Proteome of rat liver sinusoidal endothelial cells after 2 h in primary culture (rows 1–300 of 3005)

Liver sinusoidal endothelial cells line the liver's capillaries. They are fenestrated and act as scavengers, clearing modified proteins and waste macromolecules from the blood through receptor-mediated endocytosis. Here the cells were isolated from livers of male Sprague Dawley rats by collagenase perfusion, density gradient and selective adherence, then seeded on type I collagen in serum-free medium at low oxygen and lysed after 2 h. Each sample pooled cells from two rats.

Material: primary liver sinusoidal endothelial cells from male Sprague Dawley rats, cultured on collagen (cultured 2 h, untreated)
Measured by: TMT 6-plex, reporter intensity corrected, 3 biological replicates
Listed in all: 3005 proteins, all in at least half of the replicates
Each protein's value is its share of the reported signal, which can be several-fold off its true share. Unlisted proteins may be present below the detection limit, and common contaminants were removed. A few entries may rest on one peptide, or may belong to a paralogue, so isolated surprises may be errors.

gene name	protein name	abundance (%)
Myh9	Myosin-9	1.2
Sptan1	Spectrin alpha chain, non-erythrocytic 1	1.1
Cltc	Clathrin heavy chain 1	1
Actb	Actin, cytoplasmic 1	0.96
Mrc1	Mannose receptor, C type 1	0.96
Tln1	RCG55135, isoform CRA_b	0.82
Sptbn1	Spectrin beta chain	0.82
Flnb	Filamin B	0.77
Hsp90b1	Endoplasmin	0.6
Vcl	Vinculin	0.55
Actn4	Alpha-actinin-4	0.53
Ehd3	EH domain-containing protein 3	0.52
Ap1b1	AP-1 complex subunit beta-1	0.48
Msn	Moesin	0.47
Hspa8	Heat shock cognate 71 kDa protein	0.47
P4hb	Protein disulfide-isomerase	0.47
Pdia3	Protein disulfide-isomerase A3	0.45
Dync1h1	Cytoplasmic dynein 1 heavy chain 1	0.45
Ap2a2	AP-2 complex subunit alpha-2	0.44
Hsp90ab1	Heat shock protein HSP 90-beta	0.42
Gda	Guanine deaminase	0.41
Calr	Calreticulin	0.4
Hspa5	Endoplasmic reticulum chaperone BiP	0.4
Tuba1b/Tuba4a	Tubulin alpha-1B chain	0.4
Flna	Filamin A	0.37
Tubb4b	Tubulin beta-4B chain	0.37
Dpp4	Dipeptidyl peptidase 4	0.37
Vim	Vimentin	0.35
Eef1a1	Elongation factor 1-alpha 1	0.34
Myo1c	Unconventional myosin-Ic	0.33
Canx	Calnexin	0.33
Uba1	Ubiquitin-like modifier-activating enzyme 1	0.32
Eef2	Elongation factor 2	0.32
Anxa5	Annexin A5	0.31
Eno1	Alpha-enolase	0.31
Atp5f1b	ATP synthase F(1) complex catalytic subunit beta, mitochondrial	0.31
Lmnb1	Lamin-B1	0.3
Snx2	Sorting nexin 2	0.3
Pgm2	Pgm2 protein	0.3
Rrbp1	Ribosome-binding protein 1	0.3
Hspd1	60 kDa heat shock protein, mitochondrial	0.29
Vcp	Transitional endoplasmic reticulum ATPase	0.28
Snx5	Sorting nexin-5	0.28
Xdh	Xanthine dehydrogenase/oxidase	0.28
Gdi2	Rab GDP dissociation inhibitor beta	0.27
Atp5f1a	ATP synthase F(1) complex subunit alpha, mitochondrial	0.27
Glud1	Glutamate dehydrogenase 1, mitochondrial	0.26
Epb41l2	Erythrocyte membrane protein band 4.1-like 2	0.26
Tpm3	Tropomyosin alpha-3 chain	0.26
Stab2	Stabilin-2	0.26
Serpinb6a	Serine (Or cysteine) peptidase inhibitor, clade B, member 6a	0.25
Hist1h2bk	Histone H2B type 1	0.25
Ywhae	14-3-3 protein epsilon	0.25
Pkm	Pyruvate kinase PKM	0.25
Serpinb9		0.24
Tagln2	Transgelin-2	0.24
Tkt	Transketolase	0.24
Cfl1	Cofilin-1	0.24
Psap	Prosaposin	0.24
Scpep1	Retinoid-inducible serine carboxypeptidase	0.24
Pdia4	Protein disulfide-isomerase A4	0.24
Tgm2	Protein-glutamine gamma-glutamyltransferase 2	0.23
Tmem2	Transmembrane protein 2	0.23
Abca8a	ATP-binding cassette, subfamily A (ABC1), member 8a	0.22
Mdh2	Malate dehydrogenase, mitochondrial	0.22
Anxa3	Annexin A3	0.22
Hnrnpu	Heterogeneous nuclear ribonucleoprotein U	0.21
Slc25a5	ADP/ATP translocase 2	0.21
Ctnna1	Catenin (Cadherin associated protein), alpha 1	0.21
Ywhaz	14-3-3 protein zeta/delta	0.21
H4f3	H1.3 linker histone, cluster member	0.21
Ap2m1	AP-2 complex subunit mu	0.21
Gapdh	Glyceraldehyde-3-phosphate dehydrogenase	0.21
Dysf	Dysferlin	0.21
Pdia6	Protein disulfide-isomerase A6	0.21
H4c2	Histone H4	0.2
Ppia	Peptidyl-prolyl cis-trans isomerase A	0.2
Ncl	Nucleolin	0.2
Akr1c15	Aldo-keto reductase family 1 member C15	0.2
Lmna	Prelamin-A/C	0.2
Dpysl2	Dihydropyrimidinase-related protein 2	0.2
Map4	Microtubule-associated protein 4	0.19
Serpinh1	Serpin H1	0.19
Got2	Aspartate aminotransferase, mitochondrial	0.19
Hnrnpa2b1	Heterogeneous nuclear ribonucleoproteins A2/B1	0.19
Cat	Catalase	0.19
Actr3	Actin-related protein 3	0.19
Naga	Alpha-N-acetylgalactosaminidase	0.19
Hsp90aa1	Heat shock protein HSP 90-alpha	0.18
Hnrnpm	Heterogeneous nuclear ribonucleoprotein M	0.18
Pgk1	Phosphoglycerate kinase 1	0.18
Rab7a	Ras-related protein Rab-7a	0.18
Gsta3	Glutathione S-transferase alpha-3	0.18
Gstp1	Glutathione S-transferase P	0.18
Actn1	Alpha-actinin-1	0.17
Txn	Thioredoxin	0.17
Prdx1	Peroxiredoxin-1	0.17
Wdr1	WD repeat-containing protein 1	0.17
Vps35	Vacuolar protein sorting-associated protein 35	0.17
Aldoa	Fructose-bisphosphate aldolase A	0.17
Aldh2	Aldehyde dehydrogenase, mitochondrial	0.17
Enpep	Glutamyl aminopeptidase	0.17
Fcgr2	Low affinity immunoglobulin gamma Fc region receptor II	0.17
Akr1b1	Aldo-keto reductase family 1 member B1	0.17
Hspa4	Heat shock 70 kDa protein 4	0.17
Anxa2	Annexin A2	0.16
Capn2	Calpain-2 catalytic subunit	0.16
Lyve1	Extracellular link domain-containing 1 (Predicted)	0.16
Itgb1	Integrin beta-1	0.16
Cap1	Adenylyl cyclase-associated protein 1	0.16
Aco2	Aconitate hydratase, mitochondrial	0.16
Rab1A	Ras-related protein Rab-1A	0.16
Hprt1	Hypoxanthine-guanine phosphoribosyltransferase	0.16
Esyt1	Extended synaptotagmin-1	0.16
Ppib	Peptidyl-prolyl cis-trans isomerase B	0.16
Ddx5	DEAD (Asp-Glu-Ala-Asp) box polypeptide 5	0.16
Fermt2	Fermitin family homolog 2 (Drosophila)	0.16
Itga1	Integrin alpha-1	0.16
Gusb	Beta-glucuronidase	0.15
Ugt2b17/Ugt2b15	UDP-glucuronosyltransferase 2B17	0.15
Calm2	Calmodulin-2	0.15
Akr1a1	Aldo-keto reductase family 1 member A1	0.15
Pnp	Purine nucleoside phosphorylase	0.15
Vat1	Synaptic vesicle membrane protein VAT-1 homolog	0.15
Sfpq	Splicing factor proline and glutamine rich	0.15
Rps27a/Uba52/Ubb/…	Ubiquitin-ribosomal protein eS31 fusion protein	0.15
Gpi	Glucose-6-phosphate isomerase	0.15
Pde2a	cGMP-dependent 3',5'-cyclic phosphodiesterase	0.14
Ldha	L-lactate dehydrogenase A chain	0.14
Taldo1	Transaldolase	0.14
Lima1	LIM domain and actin-binding protein 1	0.14
Rpn1	Dolichyl-diphosphooligosaccharide--protein glycosyltransferase subunit 1	0.14
Ifi47	Interferon gamma-inducible protein 47	0.14
Lta4h	Leukotriene A-4 hydrolase	0.14
Gnai2	Guanine nucleotide-binding protein G(i) subunit alpha-2	0.14
Rab11b/Rab11a	Ras-related protein Rab-11B	0.14
Tjp1	Tight junction protein ZO-1	0.14
Ada	Adenosine deaminase	0.14
Tpm4	Tropomyosin alpha-4 chain	0.14
Septin11	Septin-11	0.14
Rhoa	Transforming protein RhoA	0.14
Asah1	Acid ceramidase	0.14
Capzb	F-actin-capping protein subunit beta	0.14
Hyou1	Hypoxia up-regulated protein 1	0.14
Picalm	Phosphatidylinositol-binding clathrin assembly protein	0.14
Psme1	Proteasome activator complex subunit 1	0.14
Cald1	Non-muscle caldesmon	0.14
Ahnak	AHNAK nucleoprotein	0.14
Hspa1b/Hspa1a	Heat shock 70 kDa protein 1B	0.14
Idh1	Isocitrate dehydrogenase [NADP] cytoplasmic	0.14
Hnrnpk	Heterogeneous nuclear ribonucleoprotein K	0.13
Tpi1	Triosephosphate isomerase	0.13
Stip1	Stress-induced-phosphoprotein 1	0.13
Fermt3	Fermitin family member 3	0.13
Prdx6	Peroxiredoxin-6	0.13
Rap1b	Ras-related protein Rap-1b	0.13
Septin9	Septin-9	0.13
Dnm2	Dynamin-2	0.13
Cndp2	Cytosolic non-specific dipeptidase	0.13
Dpysl3	Dihydropyrimidinase-related protein 3	0.13
Rcn1	Reticulocalbin 1	0.13
Eef1g	Elongation factor 1-gamma	0.13
Rps3	Small ribosomal subunit protein uS3	0.13
Hip1	Huntingtin interacting protein 1, isoform CRA_a	0.13
Kpnb1	Importin subunit beta-1	0.13
Ctsc	Dipeptidyl peptidase 1	0.13
Iqgap1	IQ motif containing GTPase activating protein 1 (Predicted), isoform CRA_b	0.13
Anxa6	Annexin A6	0.13
Dpp7	Dipeptidyl peptidase 2	0.13
Glb1	Beta-galactosidase	0.13
Gatm	Glycine amidinotransferase, mitochondrial	0.13
Hmgcs2	Hydroxymethylglutaryl-CoA synthase, mitochondrial	0.12
Hnrnpab	CArG-binding factor A	0.12
Acaa2	3-ketoacyl-CoA thiolase, mitochondrial	0.12
Blvra	Biliverdin reductase A	0.12
Ilk	Scaffold protein ILK	0.12
Pabpc1	Polyadenylate-binding protein 1	0.12
Atp1a1	Sodium/potassium-transporting ATPase subunit alpha-1	0.12
Hmgb1	High mobility group protein B1	0.12
Lasp1	LIM and SH3 domain protein 1	0.12
Aldh9a1	4-trimethylaminobutyraldehyde dehydrogenase	0.12
Nampt	Nicotinamide phosphoribosyltransferase	0.12
Sri	LOC683667 protein	0.12
Hnrnpd	Heterogeneous nuclear ribonucleoprotein D0	0.12
Lcp1	Lymphocyte cytosolic protein 1	0.12
Septin2	Septin-2	0.12
Lap3	Cytosol aminopeptidase	0.12
Ywhah	14-3-3 protein eta	0.12
Pitpna	Phosphatidylinositol transfer protein alpha isoform	0.12
Ywhaq	14-3-3 protein theta	0.12
Arhgdia	Rho GDP-dissociation inhibitor 1	0.12
Rack1	Small ribosomal subunit protein RACK1	0.12
Aprt	Adenine phosphoribosyltransferase	0.12
Rab5c	RAB5C, member RAS oncogene family	0.12
Arpc2	Actin-related protein 2/3 complex subunit 2	0.11
Ephx1	Epoxide hydrolase 1	0.11
Rps2	Small ribosomal subunit protein uS5	0.11
Ctsb	Cathepsin B	0.11
Idh2	Isocitrate dehydrogenase [NADP], mitochondrial	0.11
Myl6	Myosin light polypeptide 6	0.11
Vdac1	Non-selective voltage-gated ion channel VDAC1	0.11
Ppp2r1a	Protein phosphatase 2 (Formerly 2A), regulatory subunit A (PR 65), alpha isoform, isoform CRA_a	0.11
Clic1	Chloride intracellular channel protein 1	0.11
H1-4	Histone H1.4	0.11
Cdc42	Cell division control protein 42 homolog	0.11
Hspa9	Stress-70 protein, mitochondrial	0.11
Hnrnpc	Heterogeneous nuclear ribonucleoprotein C	0.11
Clic4	Chloride intracellular channel protein 4	0.11
Dab2	Disabled homolog 2	0.11
Atp2a2	Sarcoplasmic/endoplasmic reticulum calcium ATPase 2	0.11
Coro1c	Coronin	0.11
Ahcy	Adenosylhomocysteinase	0.11
Dstn	Destrin	0.11
Aldh7a1	Alpha-aminoadipic semialdehyde dehydrogenase	0.11
Anp32a	Acidic leucine-rich nuclear phosphoprotein 32 family member A	0.11
Ckb	Creatine kinase B-type	0.11
Cpq	Carboxypeptidase Q	0.11
Uggt1	UDP-glucose:glycoprotein glucosyltransferase 1	0.11
Eif4a1	Eukaryotic translation initiation factor 4A1	0.11
Cttn	Src substrate cortactin	0.11
Acsf2	Medium-chain acyl-CoA ligase ACSF2, mitochondrial	0.11
Pls3	Plastin-3	0.11
Septin7	Septin-7	0.11
Snx6	Sorting nexin	0.11
Pdlim1	PDZ and LIM domain protein 1	0.11
Trim28	Transcription intermediary factor 1-beta	0.11
Mdh1	Malate dehydrogenase, cytoplasmic	0.1
Steap4	Metalloreductase STEAP4	0.1
Rnh1	Ribonuclease inhibitor	0.1
Ces1d	Carboxylesterase 1D	0.1
Nnt	Nicotinamide nucleotide transhydrogenase	0.1
Ctsd	Cathepsin D	0.1
Ap2a1	Adaptor protein complex AP-2, alpha 1 subunit (Predicted)	0.1
Gla	Galactosidase, alpha	0.1
Crip2	Cysteine-rich protein 2	0.1
Rps3a	Small ribosomal subunit protein eS1	0.1
Arf1/Arf3	ADP-ribosylation factor 1	0.1
Hadha	Trifunctional enzyme subunit alpha, mitochondrial	0.1
Aldh6a1	Methylmalonate-semialdehyde/malonate-semialdehyde dehydrogenase [acylating], mitochondrial	0.1
Vdac2	Non-selective voltage-gated ion channel VDAC2	0.1
Cs	Citrate synthase, mitochondrial	0.099
Myl12b	Myosin regulatory light chain 12B	0.098
Acsl1	Long-chain-fatty-acid--CoA ligase 1	0.098
Cct8	Chaperonin subunit 8 (Theta) (Predicted), isoform CRA_a	0.097
Ran/Rasl2-9	GTP-binding nuclear protein Ran	0.097
Ftl1/Ripor2	Ferritin light chain 1	0.097
Hnrnpa3	Heterogeneous nuclear ribonucleoprotein A3	0.096
Hnrnpl	Heterogeneous nuclear ribonucleoprotein L	0.095
Ywhag	14-3-3 protein gamma	0.095
Itgb3	Integrin beta-3	0.095
Slc25a3	Solute carrier family 25 member 3	0.095
Ddx3x	DEAD-box helicase 3, X-linked	0.095
Cotl1	Coactosin-like protein	0.095
Cavin2	Caveolae-associated protein 2	0.094
Acta1/Actc1/Actg2/…	Actin, alpha skeletal muscle	0.094
Ctsz	Cathepsin Z	0.094
Tubb5	Tubulin beta-5 chain	0.093
Srsf1	RCG34610, isoform CRA_c	0.092
Ifit2	Interferon-induced protein with tetratricopeptide repeats 2	0.092
Ap2b1	AP-2 complex subunit beta	0.091
Cyfip1	Cytoplasmic FMR1 interacting protein 1 (Predicted)	0.091
Cnn3	Calponin-3	0.091
Copa	Coatomer subunit alpha	0.091
Cand1	Cullin-associated NEDD8-dissociated protein 1	0.091
Arsb	Arylsulfatase B	0.091
Park7	Parkinson disease protein 7 homolog	0.091
Syncrip	Heterogeneous nuclear ribonucleoprotein Q	0.091
Pgd	6-phosphogluconate dehydrogenase, decarboxylating	0.09
Snx3	Sorting nexin-3	0.09
Sec31a	Protein transport protein Sec31A	0.09
Ppp1ca	Serine/threonine-protein phosphatase PP1-alpha catalytic subunit	0.089
Pebp1	Phosphatidylethanolamine-binding protein 1	0.089
Calu	Calumenin	0.089
Khsrp	Far upstream element-binding protein 2	0.088
Stom	RCG45489, isoform CRA_a	0.088
Clta	Clathrin light chain A	0.087
Ctnnb1	Catenin beta-1	0.087
Prdx5	Peroxiredoxin-5, mitochondrial	0.087
Anxa11	Annexin	0.087
Acat1	Acetyl-CoA acetyltransferase, mitochondrial	0.086
Nucb2	Nucleobindin-2	0.086
Eef1d	Elongation factor 1-delta	0.086
Rplp0	Large ribosomal subunit protein uL10	0.086
Ddx17	DEAD-box helicase 17	0.085
Arrb1	Beta-arrestin-1	0.085
Cct5	T-complex protein 1 subunit epsilon	0.085
Hnrnpf	Heterogeneous nuclear ribonucleoprotein F	0.085
Kif5b	Kinesin-1 heavy chain	0.084
Prkar1a	cAMP-dependent protein kinase type I-alpha regulatory subunit	0.084
Itga2b	Integrin subunit alpha 2b	0.084
Rac1	Ras-related C3 botulinum toxin substrate 1	0.084
Atp5po	ATP synthase peripheral stalk subunit OSCP, mitochondrial	0.083
Vapa	Vesicle-associated membrane protein-associated protein A	0.083
Eps15	Epidermal growth factor receptor pathway substrate 15	0.083
Bcap31	B-cell receptor-associated protein 31	0.083
Ugt2b	UDP-glucuronosyltransferase 2B2	0.082
Npm1	Nucleophosmin	0.082
Ganab	Alpha glucosidase 2 alpha neutral subunit (Predicted)	0.082
Echs1	Enoyl-CoA hydratase, mitochondrial	0.081
Hnrnpul2	Heterogeneous nuclear ribonucleoprotein U-like 2	0.081

Scavenger receptors typical of these cells, the mannose receptor and stabilin-2, rank high, as do clathrin, AP-1 and AP-2 adaptor subunits and EHD3, which fits a cell type built for endocytosis. The preparations are not pure: a minority of Kupffer cells and stellate cells is expected, and some proteins may come from hepatocyte carry-over.